**Zinc finger CCHC domain-containing protein 24 (ZCCHC24), Homo sapiens**

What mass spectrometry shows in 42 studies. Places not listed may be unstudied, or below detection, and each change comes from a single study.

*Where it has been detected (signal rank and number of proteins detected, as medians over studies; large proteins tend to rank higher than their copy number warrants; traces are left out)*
• HFFF2 cells: #2300 of 6700 (1 study)
• cultured adipocytes: #2700 of 6000 (1 study)
• mesangial cells: #3200 of 6800 (1 study)
• K029A cells: #3100 of 6300 (1 study)
• valve interstitial cells: #4000 of 7600 (1 study)
• fibroblasts: #3800 of 6800 (1 study)
• LM2 cells: #4200 of 7400 (1 study)
• pericytes (Homo sapiens with Severe acute respiratory syndrome coronavirus 2): #4000 of 6500 (1 study)
• hTERT RPE-1 cells: #4300 of 7100 (1 study)
• PC-3 cells: #4700 of 8300 (2 studies, 3600 to 5900)
• HFFF2 cells (Homo sapiens with Human betaherpesvirus 5): #4300 of 6800 (1 study)
• pericytes (Homo sapiens with Human immunodeficiency virus 1 with Severe acute respiratory syndrome coronavirus 2): #4300 of 6500 (1 study)
• Flp-In T-REx 293 cells: #4900 of 8300 (1 study)
• fibroblasts (Homo sapiens with Human betaherpesvirus 5): #4500 of 6900 (1 study)
• TIG-3 cells: #4500 of 6700 (1 study)
• WM239A cells: #4700 of 7100 (1 study)
• pericytes: #4500 of 6500 (1 study)
• mesenchymal stem cells: #4900 of 7500 (1 study)
• synovial membrane: #4800 of 7000 (1 study)
• ARPE-19 cells: #5300 of 8300 (1 study)
• A375 cells: #5500 of 8600 (2 studies, 5000 to 6000)
• HEK293 cells: #5600 of 8700 (1 study)
• PSN1 cells: #6000 of 8900 (1 study)
• SH-SY5Y cells: #6500 of 9400 (1 study)

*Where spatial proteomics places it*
• endoplasmic reticulum: SGBS adipocytes

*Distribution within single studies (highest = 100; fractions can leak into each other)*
• autonomic ganglia cancer cell lines 100, central nervous system cancer cell lines 89, skin cancer cell lines 76, bone cancer cell lines 73, down to esophagus cancer cell lines 14
• HCC1187 cells 100, HCC1569 cells 45, SK-BR-3 cells 40, HCC1937 cells 38, down to HCC70 cells 27
• MDA-MB-157 cells 100, T47D cells 32, SUM149PT cells 30, HCC38 cells 27, down to CAL-51 cells 20
• HAL-01 cells 100, 697 cells 96, RCH-ACV cells 91, NALM-6 cells 78, down to DND-41 cells 18

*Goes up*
• human 1BR3-hTERT immortalized fibroblasts; 6 Gy irradiation (48 h) vs untreated, in PBRM1 knockout cells: 1.6× (n=2)
• human Ff-I01 iPSCs differentiated into hepatocyte-like cells in 2D culture; day 11 of differentiation vs day 0 iPSCs: 2.9× (n=3)
• human Ff-I01 iPSCs differentiated into hepatocyte-like cells in 2D culture; day 13 of differentiation vs day 0 iPSCs: 2.8× (n=3)
• human K029A melanoma cells; pitavastatin (24 h) vs DMSO, in BRAF-inhibitor resistant cells: 1.4× (n=3)
• human K029A melanoma cells; chronic BRAF-inhibitor resistant vs parental, both DMSO-treated: 3.7× (n=3)
• immortalized human KM155C25 skeletal muscle satellite cells; differentiation day 1 (24 h) vs proliferating myoblasts (day -1): 1.4× (n=3)
• human PC3 prostate cancer cells vs human RWPE-1 benign prostate epithelial cells; PC3 prostate cancer cells vs benign RWPE-1 cells, both in MEM: quantified only in PC3 (n=3)
• human SH-SY5Y neuroblastoma cells; differentiation for 10 days vs undifferentiated, wild type: 1.6× (n=3)

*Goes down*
• human HEK293T cells; chronic heat stress 39 °C for 1 day vs 37 °C, wild type: 2.7× (n=3)
• human HEK293T cells; MG132 vs DMSO in cysteine-free medium: 2.1× (n=4)
• human HFFF-TERT telomerase-immortalised foreskin fibroblasts; MVA infection with cytosine arabinoside (18 h) vs mock-infected: 1.4× (n=2)
• human induced pluripotent stem cells 201B7 vs human dermal fibroblasts HDF1388 in culture; iPSC 201B7 vs parental dermal fibroblasts: quantified only in Fibroblasts (n=3)
• human K029A melanoma cells; pitavastatin plus GGPP vs pitavastatin alone, in BRAF-inhibitor resistant cells: 1.4× (n=3)
• in vitro differentiated human SGBS adipocytes; 10 µM TBBPA vs DMSO (8 days): 1.7× (n=4)
• human WI-38 fibroblast cells; aging vs control: 1.7×

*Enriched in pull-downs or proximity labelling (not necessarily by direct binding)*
• lncRNA RAP-MS pull-downs from human foreskin fibroblasts lytically infected with HCMV Toledo; RNA4.9 sense probe vs antisense probe: quantified only in RNA4.9 sense (n=2)
• anti-FLAG pull-downs from human HEK293T cells; Flag-YTHDC1 pull-down vs empty vector pull-down: 4.3× (n=3)

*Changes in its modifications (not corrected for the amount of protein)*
• S65 phosphorylation (Q8N2G6): human ML-1 cells; 10% serum (10 min) vs untreated: 1.7× higher (n=4)
• S65 phosphorylation (Q8N2G6): human SH-SY5Y neuroblastoma cells stably expressing TrkB; BDNF for 45 min vs unstimulated: 2.6× higher (n=3)
• S65 phosphorylation (Q8N2G6): human SH-SY5Y neuroblastoma cells stably expressing TrkB; trametinib pretreatment vs no inhibitor, both stimulated with BDNF for 45 min: 2.7× lower (n=3)
• S65 phosphorylation (Q8N2G6): human SH-SY5Y neuroblastoma cells stably expressing TrkB; trametinib plus gefitinib pretreatment vs no inhibitor, both stimulated with BDNF for 45 min: 3.2× lower (n=3)
• S93 phosphorylation (Q8N2G6): differentiated human SGBS adipocytes at day 12 vs human SGBS preadipocytes; differentiated adipocytes (solvent) vs preadipocytes: 1.9× higher (n=4)